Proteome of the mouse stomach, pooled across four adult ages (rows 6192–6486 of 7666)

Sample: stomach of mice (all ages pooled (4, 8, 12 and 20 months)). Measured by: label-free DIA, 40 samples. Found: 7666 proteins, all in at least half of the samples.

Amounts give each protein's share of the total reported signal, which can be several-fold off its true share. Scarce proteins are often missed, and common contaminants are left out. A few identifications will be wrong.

Epha1 (Ephrin type-A receptor 1): 4 ppm, found in 34 of 40; Ints11 (Integrator complex subunit 11): 4 ppm; Dnaaf9 (Dynein axonemal assembly factor 9): 4 ppm; Egln1 (Egl nine homolog 1): 4 ppm; Rpusd2 (Pseudouridylate synthase RPUSD2): 4 ppm, found in 28 of 40; Gm42715 (Snf2-related CREBBP activator protein): 4 ppm; Maged1 (Melanoma-associated antigen D1): 4 ppm; Myom2 (Myomesin 2): 4 ppm, found in 35 of 40; Prorp (Mitochondrial ribonuclease P catalytic subunit): 4 ppm; Mettl16 (RNA N(6)-adenosine-methyltransferase METTL16): 4 ppm; Pip4k2b (Phosphatidylinositol 5-phosphate 4-kinase type-2 beta): 4 ppm; Arhgef25 (Rho guanine nucleotide exchange factor 25): 4 ppm; Naa16 (N-alpha-acetyltransferase 16, NatA auxiliary subunit): 4 ppm; Inpp5b (Type II inositol 1,4,5-trisphosphate 5-phosphatase): 4 ppm.
Pam16 (Mitochondrial import inner membrane translocase subunit TIM16): 4 ppm; Glt8d1 (Glycosyltransferase 8 domain-containing protein 1): 4 ppm; Foxp4 (Forkhead box protein P4): 4 ppm, found in 39 of 40; Kdelr1 (ER lumen protein-retaining receptor 1): 4 ppm; Col28a1 (Collagen alpha-1(XXVIII) chain): 4 ppm, found in 35 of 40; 5430402E10Rik (Predicted gene 14744): 4 ppm, found in 29 of 40; Esrrg (Estrogen-related receptor gamma): 4 ppm, found in 39 of 40; Nacc1 (Nucleus accumbens-associated protein 1): 4 ppm, found in 39 of 40; Ankrd44 (Serine/threonine-protein phosphatase 6 regulatory ankyrin repeat subunit B): 4 ppm; Pgap4 (GPI-N-acetylgalactosamine transferase PGAP4): 4 ppm; Slc50a1 (Sugar transporter SWEET1): 4 ppm; Mpv17l2 (Mpv17-like protein 2): 4 ppm; Setd6 (N-lysine methyltransferase SETD6): 4 ppm, found in 38 of 40; Lipt2 (Octanoyl-[acyl-carrier-protein]:protein N-octanoyltransferase LIPT2, mitochondrial): 4 ppm.
Bin2 (Bridging integrator 2): 4 ppm; Gldc (Glycine dehydrogenase (decarboxylating), mitochondrial): 4 ppm; Anapc5 (Anaphase-promoting complex subunit 5): 4 ppm; Mmrn2 (Multimerin-2): 4 ppm; Trip4 (Activating signal cointegrator 1): 4 ppm, found in 39 of 40; Dpyd (Dihydropyrimidine dehydrogenase [NADP(+)]): 4 ppm; Mrpl52 (Large ribosomal subunit protein mL52): 4 ppm; Eif2ak3 (Eukaryotic translation initiation factor 2-alpha kinase 3): 4 ppm, found in 32 of 40; Txnrd3 (Thioredoxin reductase 3): 4 ppm; Lcp2 (Lymphocyte cytosolic protein 2): 4 ppm; Gpn1 (GPN-loop GTPase 1): 4 ppm; Rnf31 (E3 ubiquitin-protein ligase RNF31): 4 ppm; Polb (DNA polymerase beta): 4 ppm; Arhgef26 (Rho guanine nucleotide exchange factor (GEF) 26): 4 ppm, found in 36 of 40.
Mrpl32 (Large ribosomal subunit protein bL32m): 4 ppm; Entpd6 (Ectonucleoside triphosphate diphosphohydrolase 6): 4 ppm, found in 38 of 40; Scyl3 (Protein-associating with the carboxyl-terminal domain of ezrin): 4 ppm; Kif3b (Kinesin-like protein KIF3B): 3.9 ppm; Igfbp3 (Insulin-like growth factor-binding protein 3): 3.9 ppm, found in 35 of 40; Rufy2 (RUN and FYVE domain-containing protein 2): 3.9 ppm, found in 39 of 40; C7 (Complement component C7): 3.9 ppm, found in 37 of 40; Gemin6 (Gem-associated protein 6): 3.9 ppm; Sirt4 (NAD-dependent protein lipoamidase sirtuin-4, mitochondrial): 3.9 ppm, found in 38 of 40; Pgs1 (CDP-diacylglycerol--glycerol-3-phosphate 3-phosphatidyltransferase, mitochondrial): 3.9 ppm, found in 39 of 40; Usp30 (Ubiquitin carboxyl-terminal hydrolase 30): 3.9 ppm; Fbxo42 (F-box only protein 42): 3.9 ppm; Polr1g (DNA-directed RNA polymerase I subunit RPA34): 3.9 ppm, found in 36 of 40; B3gat3 (Galactosylgalactosylxylosylprotein 3-beta-glucuronosyltransferase 3): 3.9 ppm.
Uqcc3 (Ubiquinol-cytochrome-c reductase complex assembly factor 3): 3.9 ppm; Fbn2 (Fibrillin-2): 3.9 ppm, found in 35 of 40; Pitpnm1 (Membrane-associated phosphatidylinositol transfer protein 1): 3.9 ppm; Myh4 (Myosin-4): 3.9 ppm, found in 39 of 40; Extl3 (Exostosin-like 3): 3.9 ppm, found in 39 of 40; Gtf3c4 (General transcription factor 3C polypeptide 4): 3.9 ppm; Nfkbia (NF-kappa-B inhibitor alpha): 3.9 ppm, found in 32 of 40; Scgb1b20 (ABPA20): 3.9 ppm, found in 26 of 40; Pop7 (Ribonuclease P protein subunit p20): 3.9 ppm, found in 39 of 40; Med1 (Mediator of RNA polymerase II transcription subunit 1): 3.9 ppm; Ganc (Neutral alpha-glucosidase C): 3.9 ppm; Zc3hc1 (Zinc finger C3HC-type protein 1): 3.9 ppm; Kirrel1 (Kin of IRRE-like protein 1): 3.9 ppm; Tsc22d2 (TSC22 domain family protein 2): 3.9 ppm.
Zbtb20 (Zinc finger and BTB domain-containing protein 20): 3.9 ppm; Tmem87b (Transmembrane protein 87B): 3.9 ppm, found in 39 of 40; Obp1b (Odorant-binding protein 1b): 3.9 ppm, found in 37 of 40; Ifngr1 (Interferon gamma receptor 1): 3.9 ppm, found in 38 of 40; Ighv1-15 (Immunoglobulin heavy variable 1-15): 3.9 ppm, found in 37 of 40; Magi3 (Membrane-associated guanylate kinase, WW and PDZ domain-containing protein 3): 3.9 ppm; Sos2 (Son of sevenless homolog 2): 3.9 ppm; Rgl3 (Ral guanine nucleotide dissociation stimulator-like 3): 3.9 ppm; Ercc4 (DNA repair endonuclease XPF): 3.9 ppm, found in 38 of 40; Maco1 (Macoilin): 3.9 ppm; Elmo2 (Engulfment and cell motility protein 2): 3.9 ppm; Abcc9 (ATP-binding cassette sub-family C member 9): 3.9 ppm; Obp1a (Odorant-binding protein 1a): 3.9 ppm, found in 23 of 40; Lig1 (DNA ligase 1): 3.9 ppm, found in 39 of 40.
Eif4ebp1 (Eukaryotic translation initiation factor 4E-binding protein 1): 3.8 ppm, found in 33 of 40; Pih1d1 (PIH1 domain-containing protein 1): 3.8 ppm, found in 38 of 40; Dennd11 (DENN domain-containing protein 11): 3.8 ppm, found in 36 of 40; Riox1 (Ribosomal oxygenase 1): 3.8 ppm; Gtf2e1 (General transcription factor IIE subunit 1): 3.8 ppm; Ppp1r8 (Nuclear inhibitor of protein phosphatase 1): 3.8 ppm; Adap1 (ArfGAP with dual PH domains 1): 3.8 ppm, found in 39 of 40; Prelid2 (PRELI domain-containing protein 2): 3.8 ppm, found in 38 of 40; Podn (Podocan): 3.8 ppm; Higd1a (HIG1 domain family member 1A, mitochondrial): 3.8 ppm, found in 39 of 40; Muc2 (Mucin-2): 3.8 ppm, found in 31 of 40; Cnot6l (CCR4-NOT transcription complex subunit 6-like): 3.8 ppm; Crbn (Protein cereblon): 3.8 ppm; Camk2a (Calcium/calmodulin-dependent protein kinase type II subunit alpha): 3.8 ppm.
Clec2d (C-type lectin domain family 2 member D): 3.8 ppm; Mup4 (Major urinary protein 4): 3.8 ppm, found in 27 of 40; Rrp1 (Ribosomal RNA processing protein 1 homolog A): 3.8 ppm; Tm7sf3 (Transmembrane 7 superfamily member 3): 3.8 ppm, found in 37 of 40; Arhgap10 (Rho GTPase-activating protein 10): 3.8 ppm; Duoxa2 (Dual oxidase maturation factor 2): 3.8 ppm, found in 35 of 40; Phka2 (Phosphorylase b kinase regulatory subunit alpha, liver isoform): 3.8 ppm, found in 38 of 40; F8a1 (40-kDa huntingtin-associated protein): 3.8 ppm; Ivl (Involucrin): 3.8 ppm, found in 29 of 40; C5ar1 (C5a anaphylatoxin chemotactic receptor 1): 3.8 ppm, found in 37 of 40; Gata6 (Transcription factor GATA-6): 3.8 ppm; Slc38a10 (Solute carrier family 38 member 10): 3.8 ppm; Parp14 (Protein mono-ADP-ribosyltransferase PARP14): 3.8 ppm; Plscr2 (Phospholipid scramblase 2): 3.8 ppm, found in 37 of 40.
Stk11 (Serine/threonine-protein kinase STK11): 3.8 ppm; Sh3bgr (SH3 domain-binding glutamic acid-rich protein): 3.8 ppm, found in 39 of 40; Ppp6r2 (Serine/threonine-protein phosphatase 6 regulatory subunit 2): 3.8 ppm; Tmem259 (Membralin): 3.8 ppm, found in 34 of 40; Ano7 (Anoctamin-7): 3.8 ppm, found in 32 of 40; Ca6 (Carbonic anhydrase 6): 3.8 ppm, found in 35 of 40; Enpp2 (Autotaxin): 3.7 ppm, found in 39 of 40; Nectin1 (Nectin-1): 3.7 ppm; Nsun4 (5-cytosine rRNA methyltransferase NSUN4): 3.7 ppm, found in 39 of 40; Gnb5 (Guanine nucleotide-binding protein subunit beta-5): 3.7 ppm; Thada (tRNA (32-2'-O)-methyltransferase regulator THADA): 3.7 ppm; Mcm3ap (Germinal-center associated nuclear protein): 3.7 ppm; Rbm27 (RNA-binding protein 27): 3.7 ppm; Exosc3 (Exosome complex component RRP40): 3.7 ppm, found in 38 of 40.
Gucy1a2 (Guanylate cyclase): 3.7 ppm; Saysd1 (SAYSvFN domain-containing protein 1): 3.7 ppm; Dhrs13 (Dehydrogenase/reductase SDR family member 13): 3.7 ppm; Nabp2 (SOSS complex subunit B1): 3.7 ppm, found in 38 of 40; Pcsk2 (Neuroendocrine convertase 2): 3.7 ppm, found in 39 of 40; Spp2 (Secreted phosphoprotein 24): 3.7 ppm, found in 35 of 40; Trim33 (E3 ubiquitin-protein ligase TRIM33): 3.7 ppm; Rmnd5a (E3 ubiquitin-protein ligase RMND5A): 3.7 ppm; Antxr2 (Anthrax toxin receptor 2): 3.7 ppm; Adgra2 (Adhesion G protein-coupled receptor A2): 3.7 ppm; Cxxc1 (CXXC-type zinc finger protein 1): 3.7 ppm; Map2k5 (Dual specificity mitogen-activated protein kinase kinase 5): 3.7 ppm; P18528 (Ig heavy chain V region 6.96): 3.7 ppm; Exd2 (Exonuclease 3'-5' domain-containing protein 2): 3.7 ppm.
Dcun1d5 (DCN1-like protein 5): 3.7 ppm; Ankrd22 (Ankyrin repeat domain-containing protein 22): 3.7 ppm, found in 36 of 40; Tmem184a (Transmembrane protein 184A): 3.7 ppm, found in 35 of 40; Nudt4 (Diphosphoinositol polyphosphate phosphohydrolase 2): 3.7 ppm; Uqcc5 (Ubiquinol-cytochrome c reductase complex assembly factor 5): 3.7 ppm, found in 27 of 40; Tmem263 (Transmembrane protein 263): 3.7 ppm, found in 20 of 40; Sap30 (Histone deacetylase complex subunit SAP30): 3.7 ppm, found in 39 of 40; Ttc9c (Tetratricopeptide repeat protein 9C): 3.7 ppm; Gna14 (Guanine nucleotide-binding protein subunit alpha-14): 3.7 ppm; Myh3 (Myosin-3): 3.7 ppm, found in 38 of 40; Med22 (Mediator of RNA polymerase II transcription subunit 22): 3.7 ppm, found in 39 of 40; Nos3 (Nitric oxide synthase 3): 3.7 ppm, found in 37 of 40; Ankle2 (Ankyrin repeat and LEM domain-containing protein 2): 3.7 ppm; Ctdp1 (RNA polymerase II subunit A C-terminal domain phosphatase): 3.7 ppm.
H2-DMa (Class II histocompatibility antigen, M alpha chain): 3.7 ppm, found in 30 of 40; Ttc5 (Tetratricopeptide repeat protein 5): 3.7 ppm; Npr2 (Atrial natriuretic peptide receptor 2): 3.7 ppm; Ceacam1 (Cell adhesion molecule CEACAM1): 3.6 ppm; Lmbrd2 (G-protein coupled receptor-associated protein LMBRD2): 3.6 ppm; Uxs1 (UDP-glucuronic acid decarboxylase 1): 3.6 ppm, found in 36 of 40; Sptb (Spectrin beta chain, erythrocytic): 3.6 ppm; Setd1a (Histone-lysine N-methyltransferase SETD1A): 3.6 ppm, found in 39 of 40; Ids (Iduronate 2-sulfatase): 3.6 ppm, found in 39 of 40; Uxt (Protein UXT): 3.6 ppm, found in 36 of 40; Serpina3m (Serine protease inhibitor A3M): 3.6 ppm, found in 39 of 40; Il16 (Pro-interleukin-16): 3.6 ppm, found in 39 of 40; Twsg1 (Twisted gastrulation protein homolog 1): 3.6 ppm, found in 39 of 40; Cdh5 (Cadherin-5): 3.6 ppm, found in 38 of 40.
Mob3a (MOB kinase activator 3A): 3.6 ppm, found in 30 of 40; Tyk2 (Non-receptor tyrosine-protein kinase TYK2): 3.6 ppm, found in 39 of 40; Nol11 (Nucleolar protein 11): 3.6 ppm; Pfkfb3 (6-phosphofructo-2-kinase/fructose-2,6-biphosphatase 3): 3.6 ppm; Med24 (Mediator of RNA polymerase II transcription subunit 24): 3.6 ppm; Tmem102 (Transmembrane protein 102): 3.6 ppm; Sdr9c7 (Short-chain dehydrogenase/reductase family 9C member 7): 3.6 ppm, found in 32 of 40; Dcaf13 (DDB1- and CUL4-associated factor 13): 3.6 ppm; Ythdc1 (YTH domain-containing protein 1): 3.6 ppm; Dhx38 (RNA helicase): 3.6 ppm; Ccnh (Cyclin-H): 3.6 ppm; Epha4 (Ephrin type-A receptor 4): 3.6 ppm, found in 38 of 40; Ube2g1 (Ubiquitin-conjugating enzyme E2 G1): 3.6 ppm, found in 37 of 40; Phlpp1 (PH domain leucine-rich repeat-containing protein phosphatase 1): 3.6 ppm.
Apobec3 (DNA dC->dU-editing enzyme APOBEC-3): 3.6 ppm, found in 26 of 40; Patj (InaD-like protein): 3.5 ppm; Smim12 (Small integral membrane protein 12): 3.5 ppm; Dvl1 (Segment polarity protein dishevelled homolog DVL-1): 3.5 ppm, found in 34 of 40; Mtus1 (Microtubule-associated tumor suppressor 1 homolog): 3.5 ppm, found in 39 of 40; Wapl (Wings apart-like protein homolog): 3.5 ppm; Ninj1 (Ninjurin-1): 3.5 ppm, found in 26 of 40; Mon1a (Vacuolar fusion protein MON1 homolog A): 3.5 ppm, found in 37 of 40; Ash2l (Set1/Ash2 histone methyltransferase complex subunit ASH2): 3.5 ppm; Nop53 (Ribosome biogenesis protein NOP53): 3.5 ppm, found in 39 of 40; Akap8l (A-kinase anchor protein 8-like): 3.5 ppm, found in 26 of 40; Ighv9-3 (Immunoglobulin heavy variable V9-3): 3.5 ppm, found in 25 of 40; Ankib1 (Ankyrin repeat and IBR domain-containing protein 1): 3.5 ppm; Dnajc21 (DnaJ homolog subfamily C member 21): 3.5 ppm, found in 29 of 40.
Pik3c2b (Phosphatidylinositol-4-phosphate 3-kinase): 3.5 ppm, found in 39 of 40; Cebpz (CCAAT/enhancer-binding protein zeta): 3.5 ppm, found in 39 of 40; Cend1 (Cell cycle exit and neuronal differentiation protein 1): 3.5 ppm; Bloc1s4 (Biogenesis of lysosome-related organelles complex 1 subunit 4): 3.5 ppm; Ly6m (Lymphocyte antigen 6 complex, locus M): 3.5 ppm, found in 32 of 40; St3gal4 (CMP-N-acetylneuraminate-beta-galactosamide-alpha-2,3-sialyltransferase 4): 3.5 ppm, found in 38 of 40; Mgat4a (Alpha-1,3-mannosyl-glycoprotein 4-beta-N-acetylglucosaminyltransferase A): 3.5 ppm, found in 31 of 40; Dnajc28 (DnaJ homolog subfamily C member 28): 3.5 ppm, found in 38 of 40; 9330159F19Rik (RIKEN cDNA 9330159F19 gene): 3.5 ppm, found in 33 of 40; Tbck (TBC domain-containing protein kinase-like protein): 3.5 ppm; Usp3 (Ubiquitin carboxyl-terminal hydrolase 3): 3.5 ppm; Fads1 (Acyl-CoA (8-3)-desaturase): 3.5 ppm, found in 38 of 40; Ilrun (Protein ILRUN): 3.5 ppm, found in 39 of 40; Inpp5f (Phosphatidylinositide phosphatase SAC2): 3.5 ppm, found in 39 of 40.
Rbm19 (Probable RNA-binding protein 19): 3.5 ppm; Il36b (Interleukin-36 beta): 3.5 ppm, found in 32 of 40; Stard4 (StAR-related lipid transfer protein 4): 3.5 ppm; Bsdc1 (BSD domain-containing protein 1): 3.5 ppm, found in 37 of 40; Cckar (Cholecystokinin receptor type A): 3.5 ppm; Fbxo38 (F-box only protein 38): 3.5 ppm; Aph1a (Gamma-secretase subunit APH-1A): 3.5 ppm, found in 36 of 40; Sppl2a (Signal peptide peptidase-like 2A): 3.5 ppm; Ddah1 (N(G),N(G)-dimethylarginine dimethylaminohydrolase 1): 3.4 ppm; Stx1a (Syntaxin-1A): 3.4 ppm, found in 37 of 40; Slfn9 (Schlafen family member 9): 3.4 ppm, found in 39 of 40; Mul1 (Mitochondrial ubiquitin ligase activator of NFKB 1): 3.4 ppm; Ifit3 (Interferon-induced protein with tetratricopeptide repeats 3): 3.4 ppm, found in 39 of 40; Crocc (Rootletin): 3.4 ppm.
Renbp (N-acylglucosamine 2-epimerase): 3.4 ppm; Slc37a4 (Solute carrier family 37 (glucose-6-phosphate transporter), member 4): 3.4 ppm, found in 29 of 40; Smg9 (Nonsense-mediated mRNA decay factor SMG9): 3.4 ppm; C8a (Complement component C8 alpha chain): 3.4 ppm, found in 37 of 40; Gtf2h4 (General transcription factor IIH subunit 4): 3.4 ppm; Cmtm6 (CKLF-like MARVEL transmembrane domain-containing protein 6): 3.4 ppm; Pllp (Plasmolipin): 3.4 ppm; Mmp2 (72 kDa type IV collagenase): 3.4 ppm; Pex11g (Peroxisomal membrane protein 11C): 3.4 ppm, found in 39 of 40; Tgfbrap1 (Transforming growth factor-beta receptor-associated protein 1): 3.4 ppm, found in 39 of 40; Lyrm7 (Complex III assembly factor LYRM7): 3.4 ppm; Sh3d19 (SH3 domain-containing protein 19): 3.4 ppm, found in 39 of 40; Vipr2 (Vasoactive intestinal polypeptide receptor 2): 3.4 ppm, found in 38 of 40; Gch1 (GTP cyclohydrolase 1): 3.4 ppm.
Dph1 (2-(3-amino-3-carboxypropyl)histidine synthase subunit 1): 3.4 ppm; Jun (Transcription factor Jun): 3.4 ppm, found in 38 of 40; Igkv12-89 (Immunoglobulin kappa chain variable 12-89): 3.4 ppm, found in 22 of 40; Strada (STE20-related kinase adapter protein alpha): 3.4 ppm; Srbd1 (S1 RNA-binding domain-containing protein 1): 3.4 ppm; Sync (Syncoilin): 3.4 ppm; Foxp1 (Forkhead box protein P1): 3.4 ppm, found in 38 of 40; Lmod3 (Leiomodin-3): 3.4 ppm, found in 38 of 40; Slc25a19 (Mitochondrial thiamine pyrophosphate carrier): 3.4 ppm, found in 39 of 40; Unc13d (Protein unc-13 homolog D): 3.4 ppm, found in 39 of 40; Unc13b (Protein unc-13 homolog B): 3.4 ppm; Igkv19-93 (Immunoglobulin kappa chain variable 19-93): 3.4 ppm, found in 29 of 40; Myzap (Myocardial zonula adherens protein): 3.4 ppm; Gm1553 (Lacrein): 3.4 ppm, found in 25 of 40.
Phc2 (Polyhomeotic-like protein 2): 3.4 ppm; Morf4l1 (Mortality factor 4-like protein 1): 3.4 ppm, found in 39 of 40; Stx3 (Syntaxin-3): 3.4 ppm, found in 34 of 40; Noa1 (Nitric oxide-associated protein 1): 3.4 ppm, found in 32 of 40; Ighv1-62-3/Ighv1-72 (Ig heavy chain V region 1-62-3): 3.4 ppm; Ptpn18 (Tyrosine-protein phosphatase non-receptor type 18): 3.3 ppm, found in 39 of 40; Cyp27a1 (Sterol 26-hydroxylase, mitochondrial): 3.3 ppm, found in 35 of 40; Tsc1 (Hamartin): 3.3 ppm; Hmgcr (3-hydroxy-3-methylglutaryl-coenzyme A reductase): 3.3 ppm; H1f10 (H1 histone family, member X): 3.3 ppm, found in 34 of 40; Tp53bp2 (Apoptosis-stimulating of p53 protein 2): 3.3 ppm; Vangl1 (Vang-like protein 1): 3.3 ppm; Rbl2 (Retinoblastoma-like protein 2): 3.3 ppm; Tbce (Tubulin-specific chaperone E): 3.3 ppm.
Tmem30a (Cell cycle control protein 50A): 3.3 ppm; Haao (3-hydroxyanthranilate 3,4-dioxygenase): 3.3 ppm, found in 32 of 40; Fyttd1 (UAP56-interacting factor): 3.3 ppm, found in 36 of 40; Arhgap45 (Rho GTPase-activating protein 45): 3.3 ppm; Tk2 (Thymidine kinase 2, mitochondrial): 3.3 ppm, found in 39 of 40; Gtf3c3 (General transcription factor IIIC, polypeptide 3): 3.3 ppm; Antkmt (Adenine nucleotide translocase lysine N-methyltransferase): 3.3 ppm, found in 38 of 40; Rprd1a (Regulation of nuclear pre-mRNA domain-containing protein 1A): 3.3 ppm; Paip2 (Polyadenylate-binding protein-interacting protein 2): 3.3 ppm, found in 20 of 40; Dgkh (Diacylglycerol kinase eta): 3.3 ppm, found in 34 of 40; Coq8b (Atypical kinase COQ8B, mitochondrial): 3.3 ppm; Rin3 (Ras and Rab interactor 3): 3.3 ppm, found in 32 of 40; Ncoa7 (Nuclear receptor coactivator 7): 3.3 ppm; Tspan7 (Tetraspanin-7): 3.3 ppm.
Rpap1 (RNA polymerase II-associated protein 1): 3.3 ppm; Taf10 (Transcription initiation factor TFIID subunit 10): 3.3 ppm; Dcaf5 (DDB1- and CUL4-associated factor 5): 3.3 ppm; Rgl2 (Ral guanine nucleotide dissociation stimulator-like 2): 3.3 ppm; Urb2 (URB2 ribosome biogenesis 2 homolog (S. cerevisiae)): 3.3 ppm, found in 34 of 40; Bpifc (BPI fold-containing family C protein): 3.3 ppm, found in 29 of 40; Serpina10 (Protein Z-dependent protease inhibitor): 3.3 ppm; Rasa2 (Ras GTPase-activating protein 2): 3.3 ppm, found in 36 of 40; Mras (Ras-related protein M-Ras): 3.3 ppm; Igkv4-63 (Immunoglobulin kappa variable 4-63): 3.3 ppm, found in 36 of 40; Gtf2e2 (General transcription factor IIE subunit 2): 3.3 ppm, found in 39 of 40; Carnmt1 (Carnosine N-methyltransferase): 3.3 ppm; Tia1 (Cytotoxic granule associated RNA binding protein TIA1): 3.2 ppm; Irs1 (Insulin receptor substrate 1): 3.2 ppm, found in 37 of 40.
Rbm4 (RNA-binding protein 4): 3.2 ppm.